== EPRS (Bifunctional glutamate/proline--tRNA ligase) in Bos taurus [G3X6L9] ==

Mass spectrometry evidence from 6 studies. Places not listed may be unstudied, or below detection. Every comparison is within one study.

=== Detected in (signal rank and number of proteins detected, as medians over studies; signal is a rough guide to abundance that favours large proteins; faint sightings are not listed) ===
* MDBK cells | no. 69 of 3100 (1 study)
* MDBK cells (Bos taurus with Caprine alphaherpesvirus 1) | no. 71 of 3100 (1 study)
* anterior pituitary | no. 250 of 3800 (1 study)
* oocytes | no. 180 of 840 (1 study)
* peripheral blood lymphocytes | no. 360 of 1900 (1 study)
* testis | no. 670 of 4400 (1 study)
* cumulus cells | no. 720 of 2100 (1 study)